## Cytochrome b-c1 complex subunit 1, mitochondrial (ucr-1) in Caenorhabditis elegans [P98080]

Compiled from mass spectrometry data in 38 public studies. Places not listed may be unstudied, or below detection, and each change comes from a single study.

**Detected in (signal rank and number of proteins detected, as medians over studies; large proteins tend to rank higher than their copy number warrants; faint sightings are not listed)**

- intestine; no. 64 of 2100 (1 study)
- young adult; no. 110 of 3000 (4 studies, 68 to 150)
- larva; no. 120 of 3300 (1 study)
- whole animal; no. 140 of 4300 (5 studies, 78 to 360)
- L4 larva; no. 130 of 3800 (2 studies, 120 to 150)
- dauer larva; no. 120 of 3100 (1 study)
- whole organism; no. 140 of 3800 (7 studies, 46 to 260)
- gravid adult; no. 140 of 3400 (1 study)
- whole body; no. 180 of 4700 (11 studies, middle half 120 to 190)
- gonad; no. 140 of 2500 (1 study)
- whole body (Caenorhabditis elegans with Salmonella enterica); no. 57 of 320 (1 study)
- germline; no. 94 of 720 (1 study)
- whole worm; no. 140 of 1400 (1 study)
- adult worm; no. 190 of 2100 (1 study)

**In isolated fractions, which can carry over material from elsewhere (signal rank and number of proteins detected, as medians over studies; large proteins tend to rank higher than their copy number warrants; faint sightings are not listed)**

- whole animal, polysomes; no. 34 of 2900 (1 study)
- whole animal, insoluble fraction; no. 41 of 3900 (1 study)
- whole-animal lysate, insoluble fraction; no. 61 of 2700 (1 study)
- L4 larva, mitochondria; no. 120 of 5900 (1 study)
- larva, soluble fraction; no. 140 of 790 (1 study)
- whole-animal lysate, soluble fraction; no. 320 of 4000 (1 study)

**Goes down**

- single whole adult Caenorhabditis elegans worms | adult day 10 vs adult day 1 | 1.6-fold (n=10)
- insoluble protein aggregates from Caenorhabditis elegans | day 6 vs day 0, wild type | 1.5-fold (n=3)
- soluble fraction of lysate from non-synchronized hsp-17 deletion Caenorhabditis elegans heated at 37 °C | added Sip1 vs no added chaperone | 1.8-fold (n=4)
- whole adult C. elegans worms | day 15 vs day 1 of adulthood, wild type | 2.4-fold (n=4)

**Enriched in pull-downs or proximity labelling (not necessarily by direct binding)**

- anti-MYC immunoprecipitates from embryo extracts of Caenorhabditis elegans | LIN-40::MYC pull-down vs untagged N2 control | 2-fold (n=4)
- biotinylated DNA pull-downs from nuclear-enriched extracts of gravid adult Caenorhabditis elegans | telomeric DNA (TTAGGC)n pull-down vs control DNA (AGGTCA)n pull-down | 2.1-fold (n=8, technical repeats)
- anti-GFP pull-downs from adult Caenorhabditis elegans | ATG-18::GFP pull-down in wild-type vs N2 without GFP | 2-fold (n=3)

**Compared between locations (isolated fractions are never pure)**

- Caenorhabditis elegans | gonad vs intestine, single-worm tissue | 2.2-fold lower (n=6)
- Caenorhabditis elegans | gonad vs intestine, tissue pooled from five worms | 3.3-fold lower (n=4)
- Caenorhabditis elegans | gonad vs intestine | 2.9-fold lower (n=3)